Pseudomonas aeruginosa PA3470 (Nudix hydrolase domain-containing protein) [Q9HYD6]

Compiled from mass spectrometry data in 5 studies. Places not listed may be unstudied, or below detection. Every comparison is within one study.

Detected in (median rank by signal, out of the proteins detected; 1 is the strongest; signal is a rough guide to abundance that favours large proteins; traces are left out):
cultured cells	rank 1800 of 3800 (5 studies, 1400 to 2700)

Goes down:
carbenicillin (4 h) vs untreated 4 h control — Pseudomonas aeruginosa clinical isolate LESB58 grown in cation-adjusted Mueller-Hinton broth — 2.2x (n=4)
piperacillin (4 h) vs untreated 4 h control — Pseudomonas aeruginosa clinical isolate LESB58 grown in cation-adjusted Mueller-Hinton broth — 1.7x (n=4)